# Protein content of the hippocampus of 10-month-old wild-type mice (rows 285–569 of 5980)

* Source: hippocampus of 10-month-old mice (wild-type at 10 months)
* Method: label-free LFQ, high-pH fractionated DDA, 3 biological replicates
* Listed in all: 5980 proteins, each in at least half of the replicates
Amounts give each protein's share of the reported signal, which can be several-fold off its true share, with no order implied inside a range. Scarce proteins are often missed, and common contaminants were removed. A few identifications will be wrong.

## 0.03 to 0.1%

| Gene name | Name |
| --- | --- |
| Acly | ATP-citrate synthase |
| Acsl6 | Long-chain-fatty-acid--CoA ligase |
| Actr3 | Actin-related protein 3 |
| Alb | Albumin |
| Aldh2 | Aldehyde dehydrogenase, mitochondrial |
| Ank3 | 480-kDa ankyrinG |
| Anxa6 | Annexin |
| Ap1b1 | AP-1 complex subunit beta-1 |
| Ap2s1 | AP-2 complex subunit sigma |
| Ap3b2 | AP-3 complex subunit beta-2 |
| Ap3d1 | AP-3 complex subunit delta-1 |
| Apoe | Apolipoprotein E |
| Arhgdia | Rho GDP-dissociation inhibitor 1 |
| Arpc3 | Actin-related protein 2/3 complex subunit 3 |
| Arpc4 | Actin-related protein 2/3 complex subunit 4 |
| Asrgl1 | Isoaspartyl peptidase/L-asparaginase |
| Atp5f1e | ATP synthase F(1) complex subunit epsilon, mitochondrial |
| Atp5me | ATP synthase F(0) complex subunit e, mitochondrial |
| Atp5mf | ATP synthase F(0) complex subunit f, mitochondrial |
| Atp5mg | ATP synthase F(0) complex subunit g, mitochondrial |
| Atp6v1d | V-type proton ATPase subunit D |
| Atp6v1g2 | V-type proton ATPase subunit G 2 |
| Atp8a1 | Phospholipid-transporting ATPase IA |
| Baiap2 | BAR/IMD domain-containing adapter protein 2 |
| Cacna2d1 | Voltage-dependent calcium channel subunit alpha-2/delta-1 |
| Calr | Calreticulin |
| Cap2 | Adenylyl cyclase-associated protein 2 |
| Cbr1 | Carbonyl reductase [NADPH] 1 |
| Cct2 | T-complex protein 1 subunit beta |
| Cct3 | T-complex protein 1 subunit gamma |
| Cct4 | T-complex protein 1 subunit delta |
| Cct5 | T-complex protein 1 subunit epsilon |
| Cct6a | T-complex protein 1 subunit zeta |
| Cct7 | T-complex protein 1 subunit eta |
| Cct8 | T-complex protein 1 subunit theta |
| Cd81 | CD81 antigen |
| Cdc42 | Cell division control protein 42 homolog |
| Cend1 | Cell cycle exit and neuronal differentiation protein 1 |
| Cisd1 | CDGSH iron-sulfur domain-containing protein 1 |
| Clta | Clathrin light chain |
| Cnrip1 | CB1 cannabinoid receptor-interacting protein 1 |
| Coro1a | Coronin-1A |
| Cox5b | Cytochrome c oxidase subunit 5B, mitochondrial |
| Cox6b1 | Cytochrome c oxidase subunit 6B1 |
| Cplx2 | Complexin-2 |
| Cse1l | Exportin-2 |
| Csnk2a1 | Casein kinase II subunit alpha |
| Csrp1 | Cysteine and glycine-rich protein 1 |
| Ctnna2 | Catenin alpha-2 |
| Ctnnb1 | Catenin beta-1 |
| Cttn | Src substrate cortactin |
| Cyc1 | Cytochrome c1, heme protein, mitochondrial |
| Dbn1 | Drebrin |
| Dclk1 | Serine/threonine-protein kinase DCLK1 |
| Dctn1 | Dynactin subunit 1 |
| Dctn2 | Dynactin subunit 2 |
| Ddah1 | N(G),N(G)-dimethylarginine dimethylaminohydrolase 1 |
| Ddx5 | Probable ATP-dependent RNA helicase DDX5 |
| Dlg2 | Disks large homolog 2 |
| Dlst | Dihydrolipoyllysine-residue succinyltransferase component of 2-oxoglutarate dehydrogenase complex, mitochondrial |
| Dnajc6 | Auxilin |
| Dpp6 | A-type potassium channel modulatory protein DPP6 |
| Dpysl3 | Dihydropyrimidinase-related protein 3 |
| Dpysl4 | Dihydropyrimidinase-related protein 4 |
| Dpysl5 | Dihydropyrimidinase-related protein 5 |
| Dstn | Destrin |
| Dynll2 | Dynein light chain 2, cytoplasmic |
| Eef1g | Elongation factor 1-gamma |
| Ehd3 | EH domain-containing protein 3 |
| Eif4a1 | Eukaryotic initiation factor 4A-I |
| Etfa | Electron transfer flavoprotein subunit alpha, mitochondrial |
| Fkbp1a | Peptidyl-prolyl cis-trans isomerase FKBP1A |
| Fscn1 | Fascin |
| Fth1 | Ferritin heavy chain |
| Gatd3 | Glutamine amidotransferase-like class 1 domain-containing protein 3, mitochondrial |
| Ggt7 | Glutathione hydrolase 7 |
| Gja1 | Gap junction alpha-1 protein |
| Gls | Glutaminase kidney isoform, mitochondrial |
| Gnai1 | Guanine nucleotide-binding protein G(i) subunit alpha-1 |
| Gnai2 | Guanine nucleotide-binding protein G(i) subunit alpha-2 |
| Gng2 | Guanine nucleotide-binding protein G(I)/G(S)/G(O) subunit gamma-2 |
| Gpm6b | Neuronal membrane glycoprotein M6-b |
| Gprin1 | G protein-regulated inducer of neurite outgrowth 1 |
| Gria1 | Glutamate receptor |
| H1-4 | Histone H1.4 |
| Hadha | Trifunctional enzyme subunit alpha, mitochondrial |
| Hapln1 | Hyaluronan and proteoglycan link protein 1 |
| Hnrnpa1 | Heterogeneous nuclear ribonucleoprotein A1 |
| Hnrnpd | Heterogeneous nuclear ribonucleoprotein D0 |
| Hnrnph1 | Heterogeneous nuclear ribonucleoprotein H |
| Hnrnpl | Heterogeneous nuclear ribonucleoprotein L |
| Hnrnpu | Heterogeneous nuclear ribonucleoprotein U |
| Homer1 | Homer protein homolog 1 |
| Hsp90b1 | Endoplasmin |
| Hspa4l | Heat shock 70 kDa protein 4L |
| Hspe1 | 10 kDa heat shock protein, mitochondrial |
| Icam5 | Intercellular adhesion molecule 5 |
| Idh2 | Isocitrate dehydrogenase [NADP], mitochondrial |
| Igsf8 | Immunoglobulin superfamily member 8 |
| Kcnab2 | Voltage-gated potassium channel subunit beta-2 |
| Kiaa1671 | Uncharacterized protein KIAA1671 |
| Kpnb1 | Importin subunit beta-1 |
| Letm1 | Mitochondrial proton/calcium exchanger protein |
| Lgi1 | Leucine-rich glioma-inactivated protein 1 |
| Lmna | Prelamin-A/C |
| Macf1 | Microtubule-actin cross-linking factor 1, isoforms 1/2/3/4 |
| Mag | Myelin-associated glycoprotein |
| Map2k1 | Dual specificity mitogen-activated protein kinase kinase 1 |
| Map4 | Microtubule-associated protein 4 |
| Mapre3 | Microtubule-associated protein RP/EB family member 3 |
| Matr3 | Matrin-3 |
| Mif | Macrophage migration inhibitory factor |
| Mtch2 | Mitochondrial carrier homolog 2 |
| Myh10 | Myosin-10 |
| Myh9 | Myosin-9 |
| Napa | Alpha-soluble NSF attachment protein |
| Napg | Gamma-soluble NSF attachment protein |
| Nbea | Neurobeachin |
| Ndufa10 | NADH dehydrogenase [ubiquinone] 1 alpha subcomplex subunit 10, mitochondrial |
| Ndufa12 | NADH dehydrogenase [ubiquinone] 1 alpha subcomplex subunit 12 |
| Ndufa13 | NADH dehydrogenase [ubiquinone] 1 alpha subcomplex subunit 13 |
| Ndufa6 | NADH dehydrogenase [ubiquinone] 1 alpha subcomplex subunit 6 |
| Ndufa8 | NADH dehydrogenase [ubiquinone] 1 alpha subcomplex subunit 8 |
| Ndufb10 | NADH dehydrogenase [ubiquinone] 1 beta subcomplex subunit 10 |
| Ndufs2 | NADH dehydrogenase [ubiquinone] iron-sulfur protein 2, mitochondrial |
| Ndufs3 | NADH dehydrogenase [ubiquinone] iron-sulfur protein 3, mitochondrial |
| Nefh | Neurofilament heavy polypeptide |
| Nrcam | Neuronal cell adhesion molecule |
| Ogdhl | 2-oxoglutarate dehydrogenase-like, mitochondrial |
| Opa1 | Dynamin-like GTPase OPA1, mitochondrial |
| Otub1 | Ubiquitin thioesterase OTUB1 |
| Oxr1 | Oxidation resistance protein 1 |
| Pabpc1 | Polyadenylate-binding protein 1 |
| Park7 | Parkinson disease protein 7 homolog |
| Pcbp2 | Poly(rC)-binding protein 2 |
| Pcx | Pyruvate carboxylase |
| Pdxk | Pyridoxal kinase |
| Pfn2 | Profilin-2 |
| Pgm1 | Phosphoglucomutase-1 |
| Pgm2l1 | Glucose 1,6-bisphosphate synthase |
| Phb1 | Prohibitin 1 |
| Phb2 | Prohibitin-2 |
| Phgdh | D-3-phosphoglycerate dehydrogenase |
| Pip5k1c | Phosphatidylinositol 4-phosphate 5-kinase type-1 gamma |
| Pitpna | Phosphatidylinositol transfer protein alpha isoform |
| Ppp1ca | Serine/threonine-protein phosphatase PP1-alpha catalytic subunit |
| Ppp2ca | Serine/threonine-protein phosphatase 2A catalytic subunit alpha isoform |
| Prkacb | cAMP-dependent protein kinase catalytic subunit beta |
| Prkce | Protein kinase C epsilon type |
| Psd3 | PH and SEC7 domain-containing protein 3 |
| Ptk2b | Protein-tyrosine kinase 2-beta |
| Ptprz1 | Receptor-type tyrosine-protein phosphatase zeta |
| Pura | Transcriptional activator protein Pur-alpha |
| Rab10 | Ras-related protein Rab-10 |
| Rab11b | Ras-related protein Rab-11B |
| Rab14 | Ras-related protein Rab-14 |
| Rab2a | Ras-related protein Rab-2A |
| Rab3c | Ras-related protein Rab-3C |
| Rab7a | Ras-related protein Rab-7a |
| Ran | GTP-binding nuclear protein Ran |
| Rap1b | Ras-related protein Rap-1b |
| Rap1gds1 | Rap1 GTPase-GDP dissociation stimulator 1 |
| Rhoa | Transforming protein RhoA |
| Rhog | Rho-related GTP-binding protein RhoG |
| Rph3a | Rabphilin-3A |
| Rpl7 | Large ribosomal subunit protein uL30 |
| Rplp0 | Large ribosomal subunit protein uL10 |
| Rps3 | Small ribosomal subunit protein uS3 |
| Rps3a | Small ribosomal subunit protein eS1 |
| Rpsa | Small ribosomal subunit protein uS2 |
| Rtn3 | Reticulon-3 |
| Ryr2 | Ryanodine receptor 2 |
| Sbf1 | Myotubularin-related protein 5 |
| Sdhb | Succinate dehydrogenase [ubiquinone] iron-sulfur subunit, mitochondrial |
| Septin3 | Neuronal-specific septin-3 |
| Septin6 | Septin-6 |
| Septin8 | Septin 8 |
| Sfpq | Splicing factor, proline- and glutamine-rich |
| Sgip1 | SH3-containing GRB2-like protein 3-interacting protein 1 |
| Sirpa | Tyrosine-protein phosphatase non-receptor type substrate 1 |
| Slc25a11 | Mitochondrial 2-oxoglutarate/malate carrier protein |
| Slc4a4 | Anion exchange protein |
| Slc6a1 | Sodium- and chloride-dependent GABA transporter 1 |
| Slc6a11 | Sodium- and chloride-dependent GABA transporter 3 |
| Slc8a2 | Sodium/calcium exchanger 2 |
| Sod1 | Superoxide dismutase [Cu-Zn] |
| Stx1a | Syntaxin-1A |
| Sv2b | Synaptic vesicle glycoprotein 2B |
| Tagln3 | Transgelin-3 |
| Taldo1 | Transaldolase |
| Tcp1 | T-complex protein 1 subunit alpha |
| Tomm70 | Mitochondrial import receptor subunit TOM70 |
| Tubb2a | Tubulin beta-2A chain |
| Uqcrfs1 | Cytochrome b-c1 complex subunit Rieske, mitochondrial |
| Usp5 | Ubiquitin carboxyl-terminal hydrolase 5 |
| Vapa | Vesicle-associated membrane protein-associated protein A |
| Vim | Vimentin |
| Vps35 | Vacuolar protein sorting-associated protein 35 |

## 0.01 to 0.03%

| Gene name | Protein |
| --- | --- |
| Aars1 | Alanine--tRNA ligase, cytoplasmic |
| Acaa2 | 3-ketoacyl-CoA thiolase, mitochondrial |
| Actn4 | Alpha-actinin-4 |
| Actr1a | Alpha-centractin |
| Agap2 | Arf-GAP with GTPase, ANK repeat and PH domain-containing protein 2 |
| Ak1 | Adenylate kinase isoenzyme 1 |
| Akr1a1 | Aldo-keto reductase family 1 member A1 |
| Akr1b1 | Aldo-keto reductase family 1 member B1 |
| Aldh1l1 | Cytosolic 10-formyltetrahydrofolate dehydrogenase |
| Aldh6a1 | Methylmalonate-semialdehyde/malonate-semialdehyde dehydrogenase [acylating], mitochondrial |
| Anks1b | Ankyrin repeat and sterile alpha motif domain-containing protein 1B |
| Atl1 | Atlastin-1 |
| Atp5f1d | ATP synthase F(1) complex subunit delta, mitochondrial |
| Auh | Methylglutaconyl-CoA hydratase, mitochondrial |
| Bdh1 | D-beta-hydroxybutyrate dehydrogenase, mitochondrial |
| Calb2 | Calretinin |
| Canx | Calnexin |
| Coro2b | Coronin-2B |
| Cotl1 | Coactosin-like protein |
| Ctbp1 | C-terminal-binding protein 1 |
| Cyrib | CYFIP-related Rac1 interactor B |
| Dars1 | Aspartate--tRNA ligase, cytoplasmic |
| Dhx9 | ATP-dependent RNA helicase A |
| Dlg3 | Disks large homolog 3 |
| Dmtn | Dematin |
| Dnm2 | Dynamin-2 |
| Dync1li1 | Cytoplasmic dynein 1 light intermediate chain 1 |
| Echs1 | Enoyl-CoA hydratase, mitochondrial |
| Epb41l2 | Protein 4.1G |
| Flot1 | Flotillin-1 |
| Gad1 | Glutamate decarboxylase 1 |
| Gad2 | Glutamate decarboxylase 2 |
| Git1 | ARF GTPase-activating protein GIT1 |
| Glo1 | Lactoylglutathione lyase |
| Gpd1 | Glycerol-3-phosphate dehydrogenase [NAD(+)], cytoplasmic |
| Grin2b | Glutamate receptor ionotropic, NMDA 2B |
| Hint1 | Adenosine 5'-monophosphoramidase HINT1 |
| Hmgb1 | High mobility group protein B1 |
| Hnrnpm | Heterogeneous nuclear ribonucleoprotein M |
| Hras | GTPase HRas |
| Idh1 | Isocitrate dehydrogenase [NADP] cytoplasmic |
| Iqsec1 | IQ motif and SEC7 domain-containing protein 1 |
| Magee1 | Melanoma-associated antigen E1 |
| Msn | Moesin |
| Mtatp8 | ATP synthase F(0) complex subunit 8 |
| Ndufv2 | NADH dehydrogenase [ubiquinone] flavoprotein 2, mitochondrial |
| Nipsnap1 | Protein NipSnap homolog 1 |
| Nono | Non-POU domain-containing octamer-binding protein |
| Nt5dc3 | 5'-nucleotidase domain-containing protein 3 |
| Ntm | Neurotrimin |
| Opcml | Opioid binding protein/cell adhesion molecule-like |
| P4hb | Protein disulfide-isomerase |
| Pafah1b1 | Platelet-activating factor acetylhydrolase IB subunit beta |
| Pak1 | Serine/threonine-protein kinase PAK 1 |
| Palm | Paralemmin-1 |
| Pcbp1 | Poly(rC)-binding protein 1 |
| Pcmt1 | Protein-L-isoaspartate(D-aspartate) O-methyltransferase |
| Pde2a | cGMP-dependent 3',5'-cyclic phosphodiesterase |
| Phyhip | Phytanoyl-CoA hydroxylase-interacting protein |
| Phyhipl | Phytanoyl-CoA hydroxylase-interacting protein-like |
| Pi4ka | Phosphatidylinositol 4-kinase alpha |
| Ppp1r9b | Neurabin-2 |
| Ppp3cb | Serine/threonine-protein phosphatase 2B catalytic subunit beta isoform |
| Prdx3 | Thioredoxin-dependent peroxide reductase, mitochondrial |
| Prrt2 | Proline-rich transmembrane protein 2 |
| Psap | Prosaposin |
| Psat1 | Phosphoserine aminotransferase |
| Ptpa | Serine/threonine-protein phosphatase 2A activator |
| Purb | Transcriptional regulator protein Pur-beta |
| Rab3d | Ras-related protein Rab-3D |
| Rab5c | Ras-related protein Rab-5C |
| Rack1 | Small ribosomal subunit protein RACK1 |
| Rhob | Rho-related GTP-binding protein RhoB |
| Rpl23a | Large ribosomal subunit protein uL23 |
| Rpl26 | Large ribosomal subunit protein uL24 |
| Rpl4 | Large ribosomal subunit protein uL4 |
| Rpl7a | Large ribosomal subunit protein eL8 |
| Rps4x | Small ribosomal subunit protein eS4 |
| Scrn1 | Secernin-1 |
| Sh3glb2 | Endophilin-B2 |
| Srr | Serine racemase |
| Tln2 | Talin-2 |
| Tmod2 | Tropomodulin-2 |
| Ube2v1 | Ubiquitin-conjugating enzyme E2 variant 1 |
| Uqcrb | Cytochrome b-c1 complex subunit 7 |
| Vcan | Versican core protein |
| Wasf1 | Actin-binding protein WASF1 |